== PHT1-1 – Inorganic phosphate transporter 1-1, Oryza sativa [Q8H6H4] ==

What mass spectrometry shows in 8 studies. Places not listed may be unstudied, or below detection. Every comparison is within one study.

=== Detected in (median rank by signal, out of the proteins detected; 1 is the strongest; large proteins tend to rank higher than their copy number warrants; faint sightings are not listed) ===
• leaf (Oryza sativa with Magnaporthe oryzae) [no. 290 of 2300 (1 study)]
• leaf [no. 2000 of 6800 (6 studies, 700 to 7000)]
• seedling [no. 2900 of 4200 (1 study)]

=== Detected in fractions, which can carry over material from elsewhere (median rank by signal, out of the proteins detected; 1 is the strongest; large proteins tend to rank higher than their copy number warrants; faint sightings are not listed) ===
• shoot, extracellular vesicles [no. 410 of 3900 (1 study)]
• shoot, extracellular vesicles (Oryza sativa with Rhizoctonia solani) [no. 980 of 3300 (1 study)]

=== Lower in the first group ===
• 150 mM NaCl (12 h) vs untreated, in leaves of two-week-old hydroponically grown rice plants: 2.7× (n=3)